== Sph 18:0;O2 ==

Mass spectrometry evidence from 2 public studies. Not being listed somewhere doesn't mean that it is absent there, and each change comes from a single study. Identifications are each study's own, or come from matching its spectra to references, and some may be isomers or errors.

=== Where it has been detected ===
A375 cells (Homo sapiens) [1 study]
blood plasma (Rattus norvegicus) [1 study]

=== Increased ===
isoproterenol-induced myocardial ischemia vs control — plasma of male Sprague-Dawley rats — 4-fold (n=6)
isoproterenol-induced myocardial ischemia vs control — heart of male Sprague-Dawley rats — 1.6-fold (n=6)

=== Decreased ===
ginseng total secondary saponins (200 mg/kg, 4 weeks) vs untreated, in myocardial ischemia model — heart of male Sprague-Dawley rats — 1.6-fold (n=6)